**1,3-Propanediol**

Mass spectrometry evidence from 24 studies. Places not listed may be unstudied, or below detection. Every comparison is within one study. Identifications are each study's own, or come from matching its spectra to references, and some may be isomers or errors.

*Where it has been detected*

* blood plasma (Homo sapiens) | 2 studies
* blood plasma (Mus musculus) | 2 studies
* kidney (Mus musculus) | 2 studies
* duodenum (Canis lupus familiaris) | 1 study
* ileum (Canis lupus familiaris) | 1 study
* colon (Canis lupus familiaris) | 1 study
* rectum (Canis lupus familiaris) | 1 study
* whole body (Drosophila melanogaster) | 1 study
* head (Drosophila melanogaster) | 1 study
* cultured cells (Escherichia coli) | 1 study
* feces (Felis catus) | 1 study
* liver (Homo sapiens) | 1 study
* feces (Homo sapiens) | 1 study
* cerebrospinal fluid (Homo sapiens) | 1 study
* juvenile (Metacarcinus magister) | 1 study
* blood plasma (Mirounga angustirostris) | 1 study
* liver (Mus musculus) | 1 study
* lung (Mus musculus) | 1 study
* bone marrow-derived macrophages (Mus musculus) | 1 study
* cecal contents (Mus musculus with Clostridium sporogenes) | 1 study
* feces (Mus musculus with Clostridium sporogenes) | 1 study
* blood serum (Mus musculus) | 1 study
* urine (Mus musculus) | 1 study
* cecal contents (Mus musculus with Bacteroides thetaiotaomicron with Clostridium sporogenes with Escherichia coli) | 1 study
* cecal contents (Mus musculus with Bacteroides thetaiotaomicron with Clostridium sporogenes with Escherichia coli with Clostridioides difficile) | 1 study
* whole plant (Oryza sativa) | 1 study
* rumen fluid (Ovis aries) | 1 study
* duodenum (Rattus norvegicus) | 1 study
* ileum (Rattus norvegicus) | 1 study
* cultured cells (Saccharomyces cerevisiae) | 1 study
* feces (Sus scrofa) | 1 study
* feces (Sus scrofa with Escherichia coli) | 1 study
* feces (microbial community with Canis lupus familiaris) | 1 study
* feces (microbial community with Homo sapiens) | 1 study

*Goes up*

* clindamycin with placebo (days 26-28) vs baseline, in feces of healthy adult domestic shorthair cats: 8.3× (n=8)
* clindamycin with synbiotic (days 26-28) vs baseline, in feces of healthy adult domestic shorthair cats: 8.1× (n=8)
* clindamycin with placebo (end of 21-day treatment) vs baseline, in feces of healthy adult domestic shorthair research cats: 8.3× (n=4)
* clindamycin with synbiotic (end of 21-day treatment) vs baseline, in feces of healthy adult domestic shorthair research cats: 9.1× (n=7)